== Arabidopsis thaliana GLY1 (Glycerol-3-phosphate dehydrogenase [NAD(+)] 2, chloroplastic) [Q949Q0] ==

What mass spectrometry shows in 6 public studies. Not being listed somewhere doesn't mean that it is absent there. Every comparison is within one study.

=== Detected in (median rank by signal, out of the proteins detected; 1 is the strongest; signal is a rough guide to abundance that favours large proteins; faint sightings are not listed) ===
• mature pollen: rank 1600 of 3700 (1 study)
• seed: rank 4500 of 7800 (1 study)
• whole plant: rank 5600 of 10000 (1 study)
• root: rank 5100 of 7800 (2 studies, 4900 to 5300)

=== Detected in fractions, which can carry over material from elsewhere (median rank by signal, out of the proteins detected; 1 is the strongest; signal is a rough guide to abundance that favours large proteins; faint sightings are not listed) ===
• seed, polysomes: rank 1900 of 6400 (1 study)